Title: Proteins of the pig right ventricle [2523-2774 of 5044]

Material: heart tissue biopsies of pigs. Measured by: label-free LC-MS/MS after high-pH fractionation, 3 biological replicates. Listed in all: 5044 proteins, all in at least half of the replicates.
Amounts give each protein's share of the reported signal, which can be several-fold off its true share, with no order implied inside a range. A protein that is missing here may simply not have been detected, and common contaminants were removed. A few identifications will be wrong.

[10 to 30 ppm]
ACAT2 (acetyl-CoA acetyltransferase 2) [ENSSSCP00000004375]; ACSL4 (Sus scrofa acyl-CoA synthetase long-chain family member 4 (ACSL4), mRNA.) [ENSSSCP00000013381]; ADGRE5 (CD97 molecule) [ENSSSCP00000014645]; AHCYL1 (adenosylhomocysteinase-like 1) [ENSSSCP00000007271]; ALDH1A1 (aldehyde dehydrogenase 1 family, member A1) [ENSSSCP00000026814]; ALR (growth factor, augmenter of liver regeneration) [ENSSSCP00000008580]; ANKMY2 (Sus scrofa ankyrin repeat and MYND domain containing 2 (ANKMY2), mRNA.) [ENSSSCP00000020560]; ANO6 (anoctamin 6) [ENSSSCP00000000856]; AP1G1 (Uncharacterized protein) [ENSSSCP00000002957]; AP1M1 (adaptor-related protein complex 1, mu 1 subunit) [ENSSSCP00000014730]; AP3B1 (Uncharacterized protein) [ENSSSCP00000014994]; AP3M1 (adaptor-related protein complex 3, mu 1 subunit) [ENSSSCP00000010999]; APOF (Sus scrofa ovarian and testicular apolipoprotein N (ApoN), mRNA.) [ENSSSCP00000000424]; ARF6 (ADP-ribosylation factor 6) [Q007T5]; ARHGEF11 (Rho guanine nucleotide exchange factor (GEF) 11) [ENSSSCP00000006886]; ASAH1 (N-acylsphingosine amidohydrolase (acid ceramidase) 1) [ENSSSCP00000007453]; ASB2 (ankyrin repeat and SOCS box containing 2) [ENSSSCP00000002670]; ATP1B3 (Uncharacterized protein) [ENSSSCP00000012445]; AUH (Uncharacterized protein) [ENSSSCP00000010238]; BAT5 (abhydrolase domain containing 16A) [ENSSSCP00000001512]; BOLA1 (bolA family member 1) [ENSSSCP00000007110]; BRCC3 (BRCA1/BRCA2-containing complex, subunit 3) [ENSSSCP00000013622]; C12orf10 (chromosome 12 open reading frame 10) [ENSSSCP00000000282].
C15orf52 (chromosome 15 open reading frame 52) [ENSSSCP00000005148]; C5 (complement component 5) [ENSSSCP00000005908]; C5H12orf57 (chromosome 12 open reading frame 57) [ENSSSCP00000027153]; C6 (complement component 6) [ENSSSCP00000017868]; C8B (complement component 8, beta polypeptide) [ENSSSCP00000004150]; CBX1 (chromobox homolog 1) [ENSSSCP00000018577]; CC2D1A (Sus scrofa coiled-coil and C2 domain containing 1A (CC2D1A), mRNA.) [ENSSSCP00000014630]; CCDC88A (coiled-coil domain containing 88A) [ENSSSCP00000008970]; CD34 (CD34 molecule) [ENSSSCP00000028413]; CD44 (CD44 molecule (Indian blood group)) [ENSSSCP00000014130]; CDK16 (cyclin-dependent kinase 16) [ENSSSCP00000030633]; CFD (Complement factor D) [P51779]; CHCHD4 (coiled-coil-helix-coiled-coil-helix domain containing 4) [ENSSSCP00000012368]; CHMP1A (charged multivesicular body protein 1A) [ENSSSCP00000027688]; CHORDC1 (cysteine and histidine-rich domain (CHORD) containing 1) [ENSSSCP00000015855]; CLEC14A (C-type lectin domain family 14, member A) [ENSSSCP00000021680]; COBLL1 (Uncharacterized protein) [ENSSSCP00000023543]; COMMD9 (COMM domain containing 9) [ENSSSCP00000014125]; CSNK2A2 (Uncharacterized protein) [ENSSSCP00000003024]; CTBP2 (C-terminal binding protein 2) [ENSSSCP00000011449]; DDI2 (DNA-damage inducible 1 homolog 2 (S. cerevisiae)) [ENSSSCP00000003760]; DDRGK1 (DDRGK domain containing 1) [ENSSSCP00000007622]; DDX23 (DEAD (Asp-Glu-Ala-Asp) box polypeptide 23) [ENSSSCP00000025706].
DIAPH1 (diaphanous-related formin 1) [ENSSSCP00000015309]; DMTN (dematin actin binding protein) [ENSSSCP00000010260]; DYNLL1 (Sus scrofa dynein, light chain, LC8-type 1 (DYNLL1), mRNA.) [ENSSSCP00000010570]; EFTUD1 [ENSSSCP00000028114]; EIF2B1 (eukaryotic translation initiation factor 2B, subunit 1 alpha, 26kDa) [ENSSSCP00000010433]; EIF2B3 (eukaryotic translation initiation factor 2B, subunit 3 gamma, 58kDa) [ENSSSCP00000025522]; EMILIN3 (elastin microfibril interfacer 3) [ENSSSCP00000007835]; ENOPH1 (enolase-phosphatase 1) [ENSSSCP00000009860]; ENSSSCG00000000572 (cytidine monophosphate N-acetylneuraminic acid synthetase) [ENSSSCP00000000601]; ENSSSCG00000001922 (ariadne RBR E3 ubiquitin protein ligase 1) [ENSSSCP00000002101]; ENSSSCG00000002482 (Uncharacterized protein) [ENSSSCP00000002690]; ENSSSCG00000002539 (Uncharacterized protein) [ENSSSCP00000002748]; ENSSSCG00000002823 (guanine nucleotide binding protein (G protein), alpha activating activity polypeptide O) [ENSSSCP00000003042]; ENSSSCG00000002953 (Uncharacterized protein) [ENSSSCP00000003193]; ENSSSCG00000003475 (SUZ RNA binding domain containing 1) [ENSSSCP00000003773]; ENSSSCG00000006246 (coiled-coil-helix-coiled-coil-helix domain containing 7) [ENSSSCP00000006659]; ENSSSCG00000006558 (ribosomal protein S27) [ENSSSCP00000006992]; ENSSSCG00000007459 (CSE1 chromosome segregation 1-like (yeast)) [ENSSSCP00000007947]; ENSSSCG00000010223 (2-aminoethanethiol (cysteamine) dioxygenase) [ENSSSCP00000010898]; ENSSSCG00000011565 (BRICK1, SCAR/WAVE actin-nucleating complex subunit) [ENSSSCP00000012325]; ENSSSCG00000012146 (CTP synthase 2) [ENSSSCP00000012929]; ENSSSCG00000012925 (Uncharacterized protein) [ENSSSCP00000013742]; ENSSSCG00000013013 [ENSSSCP00000013838].
ENSSSCG00000013665 (Uncharacterized protein) [ENSSSCP00000014528]; ENSSSCG00000016088 (Uncharacterized protein) [ENSSSCP00000017044]; ENSSSCG00000020908 (Uncharacterized protein) [ENSSSCP00000027943]; ENSSSCG00000021061 [ENSSSCP00000024338]; ENSSSCG00000021723 (Uncharacterized protein) [ENSSSCP00000023557]; ENSSSCG00000022125 [ENSSSCP00000021366]; ENSSSCG00000022379 (Uncharacterized protein) [ENSSSCP00000027487]; ENSSSCG00000022389 (tubulin polymerization promoting protein) [ENSSSCP00000021249]; ENSSSCG00000022408 (Uncharacterized protein) [ENSSSCP00000019435]; ENSSSCG00000022600 (Uncharacterized protein) [ENSSSCP00000027347]; ENSSSCG00000024486 [ENSSSCP00000019399]; ENSSSCG00000024707 (Uncharacterized protein) [ENSSSCP00000020116]; ENSSSCG00000024995 (ubiquinol-cytochrome c reductase complex assembly factor 3) [ENSSSCP00000023580]; ENSSSCG00000025256 (Uncharacterized protein) [ENSSSCP00000026813]; ENSSSCG00000025457 [ENSSSCP00000020822]; ENSSSCG00000026384 [ENSSSCP00000023318]; ENSSSCG00000026524 (Sus scrofa signal transducer and activator of transcription 6, interleukin-4 induced (STAT6), mRNA.) [ENSSSCP00000000455]; ENSSSCG00000027073 (Sus scrofa paraoxonase 2 (PON2), mRNA.) [ENSSSCP00000020520]; ENSSSCG00000027150 (Uncharacterized protein) [ENSSSCP00000025106]; ENSSSCG00000027168 (Uncharacterized protein) [ENSSSCP00000020583]; ENSSSCG00000027343 (Sus scrofa GABA(A) receptor-associated protein (GABARAP), mRNA.) [ENSSSCP00000020071]; ENSSSCG00000027665 (Uncharacterized protein) [ENSSSCP00000028369]; ENSSSCG00000027931 (NudC domain containing 2) [ENSSSCP00000024753].
ENSSSCG00000028320 (Uncharacterized protein) [ENSSSCP00000020407]; ENSSSCG00000029150 (frataxin) [ENSSSCP00000027448]; ENSSSCG00000029377 (Uncharacterized protein) [ENSSSCP00000023790]; ENSSSCG00000029514 (Uncharacterized protein) [ENSSSCP00000026765]; ENSSSCG00000029702 (Uncharacterized protein) [ENSSSCP00000019516]; ENSSSCG00000029900 (dystrophia myotonica-protein kinase) [ENSSSCP00000020703]; ENSSSCG00000030160 [ENSSSCP00000023415]; ENSSSCG00000030568 (striatin, calmodulin binding protein 3) [ENSSSCP00000020727]; EPN3 (Uncharacterized protein) [ENSSSCP00000021751]; EXOC1 (exocyst complex component 1) [ENSSSCP00000022157]; FAM114A2 (family with sequence similarity 114, member A2) [ENSSSCP00000019806]; FAM50A (family with sequence similarity 50, member A) [ENSSSCP00000024818]; FAT1 (FAT atypical cadherin 1) [ENSSSCP00000007459]; FCGRT (Sus scrofa Fc fragment of IgG, receptor, transporter, alpha (FCGRT), mRNA.) [ENSSSCP00000003457]; FKBP15 (Peptidyl-prolyl cis-trans isomerase) [ENSSSCP00000005873]; GALT (galactose-1-phosphate uridylyltransferase) [ENSSSCP00000011698]; GAPVD1 (GTPase activating protein and VPS9 domains 1) [ENSSSCP00000006001]; GATAD2B (GATA zinc finger domain containing 2B) [ENSSSCP00000006996]; GGA2 (golgi-associated, gamma adaptin ear containing, ARF binding protein 2) [ENSSSCP00000011511]; GHITM (growth hormone inducible transmembrane protein) [ENSSSCP00000011032]; GIT2 (Uncharacterized protein) [ENSSSCP00000010591]; GLS (glutaminase) [ENSSSCP00000017009]; GNA13 (guanine nucleotide binding protein (G protein), alpha 13) [ENSSSCP00000018290].
GNAI1 (guanine nucleotide binding protein (G protein), alpha inhibiting activity polypeptide 1) [ENSSSCP00000016334]; GNAQ (guanine nucleotide binding protein (G protein), q polypeptide) [ENSSSCP00000005677]; GTPBP1 (GTP binding protein 1) [ENSSSCP00000023300]; GUSB (Sus scrofa glucuronidase, beta (GUSB), mRNA.) [ENSSSCP00000008265]; HDAC6 (histone deacetylase 6) [ENSSSCP00000022636]; HEBP1 (Heme-binding protein 1) [ENSSSCP00000000651]; HIF1AN (Uncharacterized protein) [ENSSSCP00000011245]; HSPBP1 (HSPA (heat shock 70kDa) binding protein, cytoplasmic cochaperone 1) [ENSSSCP00000003567]; HSPH1 (Sus scrofa heat shock 105kDa/110kDa protein 1 (HSPH1), mRNA.) [ENSSSCP00000009963]; IGF2BP2 (insulin-like growth factor 2 mRNA binding protein 2) [ENSSSCP00000012566]; IGFBP7 (insulin-like growth factor binding protein 7) [ENSSSCP00000009507]; IKBKAP (inhibitor of kappa light polypeptide gene enhancer in B-cells, kinase complex-associated protein) [ENSSSCP00000005836]; INPP1 (inositol polyphosphate-1-phosphatase) [ENSSSCP00000017004]; ITGB1BP2 (integrin beta 1 binding protein (melusin) 2) [ENSSSCP00000023164]; LACTB2 (lactamase, beta 2) [ENSSSCP00000006602]; LAMTOR2 (late endosomal/lysosomal adaptor, MAPK and MTOR activator 2) [ENSSSCP00000006926]; LANCL2 (LanC lantibiotic synthetase component C-like 2 (bacterial)) [ENSSSCP00000024018]; LEMD2 (LEM domain containing 2) [ENSSSCP00000001649]; LOC733663 (myozenin 2) [ENSSSCP00000009719]; LPGAT1 (lysophosphatidylglycerol acyltransferase 1) [ENSSSCP00000016542]; LRIG1 (leucine-rich repeats and immunoglobulin-like domains 1) [ENSSSCP00000012255]; LRRC20 (leucine rich repeat containing 20) [ENSSSCP00000010945]; LRSAM1 (Uncharacterized protein) [ENSSSCP00000006013].
LTBP2 (latent transforming growth factor beta binding protein 2) [ENSSSCP00000002566]; MACO1 (Macoilin) [Q2TLZ2]; MAGED2 [ENSSSCP00000031007]; MIEN1 (migration and invasion enhancer 1) [ENSSSCP00000018544]; MIGA2 (family with sequence similarity 73, member B) [ENSSSCP00000006073]; MRPL44 (mitochondrial ribosomal protein L44) [ENSSSCP00000017195]; MRPL45 (Uncharacterized protein) [ENSSSCP00000023219]; MT-ND5 (NADH-ubiquinone oxidoreductase chain 5) [Q9TDR1]; MTM1 (myotubularin 1) [ENSSSCP00000013548]; MYH8 (myosin, heavy chain 1, skeletal muscle, adult) [ENSSSCP00000019080]; NCKAP1 (NCK-associated protein 1) [ENSSSCP00000016973]; NCLN (nicalin) [ENSSSCP00000014322]; NDRG1 (N-myc downstream regulated 1) [ENSSSCP00000006355]; NDUFAF1 (NADH dehydrogenase (ubiquinone) complex I, assembly factor 1) [ENSSSCP00000005120]; NDUFAF3 (NADH dehydrogenase (ubiquinone) complex I, assembly factor 3) [ENSSSCP00000012124]; NFIX (Nuclear factor 1) [ENSSSCP00000014611]; NOP56 (Sus scrofa NOP56 ribonucleoprotein homolog (yeast) (NOP56), mRNA.) [ENSSSCP00000021283]; NRAS (Sus scrofa neuroblastoma RAS viral (v-ras) oncogene homolog (NRAS), mRNA.) [ENSSSCP00000007203]; NT5C2 (5-nucleotidase, cytosolic II) [ENSSSCP00000011286]; NTMT1 (N-terminal Xaa-Pro-Lys N-methyltransferase 1) [ENSSSCP00000006083]; NUFIP2 (nuclear fragile X mental retardation protein interacting protein 2) [ENSSSCP00000018843]; NUP54 (Uncharacterized protein) [ENSSSCP00000009581]; NUP62 (nucleoporin 62kDa) [ENSSSCP00000003472].
OTUD6B (OTU domain containing 6B) [ENSSSCP00000006530]; OXR1 (Uncharacterized protein) [ENSSSCP00000006450]; PC (pyruvate carboxylase) [ENSSSCP00000013743]; PCK2 (Sus scrofa phosphoenolpyruvate carboxykinase 2 (mitochondrial) (PCK2), nuclear gene encoding mitochondrial protein, mRNA.) [ENSSSCP00000002196]; PDE4D (phosphodiesterase 4D, cAMP-specific) [ENSSSCP00000017937]; PDS5A (PDS5, regulator of cohesion maintenance, homolog A (S. cerevisiae)) [ENSSSCP00000027694]; PDS5B (Uncharacterized protein) [ENSSSCP00000009975]; PFAS (phosphoribosylformylglycinamidine synthase) [ENSSSCP00000019816]; PIK3R1 (Uncharacterized protein) [ENSSSCP00000024885]; PKN1 (Uncharacterized protein) [ENSSSCP00000014650]; PKN2 (protein kinase N2) [ENSSSCP00000007385]; PLEKHO2 (pleckstrin homology domain containing, family O member 2) [ENSSSCP00000004902]; PODXL (podocalyxin-like) [ENSSSCP00000020344]; POLDIP3 (polymerase (DNA-directed), delta interacting protein 3) [ENSSSCP00000000041]; POLR1A (polymerase (RNA) I polypeptide A, 194kDa) [ENSSSCP00000008782]; PPCS (phosphopantothenoylcysteine synthetase) [ENSSSCP00000004287]; PPM1G (protein phosphatase, Mg2+/Mn2+ dependent, 1G) [ENSSSCP00000027484]; PPP1CC (protein phosphatase 1, catalytic subunit, gamma isozyme) [ENSSSCP00000010492]; PPP6R2 (protein phosphatase 6, regulatory subunit 2) [ENSSSCP00000001038]; PPP6R3 (protein phosphatase 6, regulatory subunit 3) [ENSSSCP00000013699]; PREB (prolactin regulatory element binding) [ENSSSCP00000009118]; PRKAA1 (Sus scrofa protein kinase, AMP-activated, alpha 1 catalytic subunit (PRKAA1), mRNA.) [ENSSSCP00000017863]; PRPF3 [ENSSSCP00000024319].
PRPF31 (pre-mRNA processing factor 31) [ENSSSCP00000003539]; PRPF4 (pre-mRNA processing factor 4) [ENSSSCP00000022150]; PRPF40A (PRP40 pre-mRNA processing factor 40 homolog A (S. cerevisiae)) [ENSSSCP00000016816]; PRPF6 (pre-mRNA processing factor 6) [ENSSSCP00000020060]; PRRC2A (proline-rich coiled-coil 2A) [ENSSSCP00000028619]; PRXL2B (Prostamide/prostaglandin F synthase) [A9CQL8]; PSPH (Sus scrofa phosphoserine phosphatase (PSPH), mRNA.) [ENSSSCP00000008276]; PTGS1 (prostaglandin-endoperoxide synthase 1 (prostaglandin G/H synthase and cyclooxygenase)) [ENSSSCP00000005929]; PTPN21 (protein tyrosine phosphatase, non-receptor type 21) [ENSSSCP00000002625]; RABEP1 (rabaptin, RAB GTPase binding effector protein 1) [ENSSSCP00000018955]; RABGGTA (Geranylgeranyl transferase type-2 subunit alpha) [A5A779]; RAF1 (Uncharacterized protein) [ENSSSCP00000021146]; RAPH1 (Ras association (RalGDS/AF-6) and pleckstrin homology domains 1) [ENSSSCP00000017078]; RBFOX2 (RNA binding protein, fox-1 homolog (C. elegans) 2) [ENSSSCP00000000158]; RBM20 (RNA binding motif protein 20) [ENSSSCP00000011320]; RCC1 (regulator of chromosome condensation 1) [ENSSSCP00000027329]; RETN (Sus scrofa resistin (RETN), mRNA.) [ENSSSCP00000014426]; RFTN1 (Uncharacterized protein) [ENSSSCP00000011948]; RRAGC [ENSSSCP00000003953]; RRM1 [ENSSSCP00000015710]; RTN4 (Sus scrofa reticulon 4 (RTN4), mRNA.) [ENSSSCP00000008972]; SACM1L (Uncharacterized protein) [ENSSSCP00000024175]; SAFB2 (scaffold attachment factor B2) [ENSSSCP00000014370].
SCO1 (SCO1 cytochrome c oxidase assembly protein) [ENSSSCP00000019083]; SDF2 (stromal cell-derived factor 2) [ENSSSCP00000018831]; SEC62 (SEC62 homolog (S. cerevisiae)) [ENSSSCP00000025606]; SERPINB8 (serpin peptidase inhibitor, clade B (ovalbumin), member 8) [ENSSSCP00000005259]; SKIV2L2 (superkiller viralicidic activity 2-like 2 (S. cerevisiae)) [ENSSSCP00000017920]; SLAIN2 (SLAIN motif family, member 2) [ENSSSCP00000009402]; SLC5A10 [ENSSSCP00000019124]; SNAP29 (synaptosomal-associated protein, 29kDa) [ENSSSCP00000010767]; SNRPC (small nuclear ribonucleoprotein polypeptide C) [ENSSSCP00000001662]; SPARCL1 (Sus scrofa SPARC-like 1 (hevin) (SPARCL1), mRNA.) [ENSSSCP00000009835]; SPATA20 (Sus scrofa spermatogenesis associated 20 (SPATA20), mRNA.) [ENSSSCP00000018614]; SPCS3 (signal peptidase complex subunit 3 homolog (S. cerevisiae)) [ENSSSCP00000016709]; SQSTM1 (sequestosome 1) [ENSSSCP00000014903]; SRC (SRC proto-oncogene, non-receptor tyrosine kinase) [ENSSSCP00000029882]; SRM (spermidine synthase) [ENSSSCP00000025944]; SRSF11 (Sus scrofa serine/arginine-rich splicing factor 11 (SRSF11), mRNA.) [ENSSSCP00000004101]; SSPN (sarcospan) [ENSSSCP00000021467]; SSR4 (signal sequence receptor, delta) [ENSSSCP00000028263]; STT3B (STT3B, subunit of the oligosaccharyltransferase complex (catalytic)) [ENSSSCP00000011978]; STXBP1 (syntaxin binding protein 1) [ENSSSCP00000006018]; TBCB (Sus scrofa tubulin folding cofactor B (TBCB), mRNA.) [ENSSSCP00000003151]; TBL1XR1 (transducin (beta)-like 1 X-linked receptor 1) [ENSSSCP00000012530]; TDRD3 (Uncharacterized protein) [ENSSSCP00000010090].
TECRL (trans-2,3-enoyl-CoA reductase-like) [ENSSSCP00000027831]; TFB1M (transcription factor B1, mitochondrial) [ENSSSCP00000028186]; TFEB (transcription factor EB) [ENSSSCP00000001756]; TIGAR (chromosome 12 open reading frame 5) [ENSSSCP00000021128]; TOMM20 (translocase of outer mitochondrial membrane 20 homolog (yeast)) [ENSSSCP00000010834]; TOP1 (topoisomerase (DNA) I) [ENSSSCP00000023570]; TP53RK (TP53 regulating kinase) [ENSSSCP00000007940]; TPD52 (tumor protein D52) [ENSSSCP00000006567]; TPRKB (Sus scrofa TP53RK binding protein (TPRKB), mRNA.) [ENSSSCP00000008857]; TRAPPC6B (trafficking protein particle complex 6B) [ENSSSCP00000005363]; TRIM47 (tripartite motif containing 47) [ENSSSCP00000018222]; TRIP6 (thyroid hormone receptor interactor 6) [ENSSSCP00000021756]; TSNAX [ENSSSCP00000010849]; UBA5 (ubiquitin-like modifier activating enzyme 5) [ENSSSCP00000012394]; UBL5 (Sus scrofa ubiquitin-like 5 (UBL5), mRNA.) [ENSSSCP00000022340]; UCHL1 (Ubiquitin carboxyl-terminal hydrolase isozyme L1) [Q6SEG5]; UFM1 (Uncharacterized protein) [ENSSSCP00000021669]; UPRT (uracil phosphoribosyltransferase (FUR1) homolog (S. cerevisiae)) [ENSSSCP00000013221]; VARS2 (valyl-tRNA synthetase 2, mitochondrial) [ENSSSCP00000030692]; WASF2 (WAS protein family, member 2) [ENSSSCP00000003880]; WBP11 (WW domain binding protein 11) [ENSSSCP00000000642]; WDR61 (WD repeat domain 61) [ENSSSCP00000001914].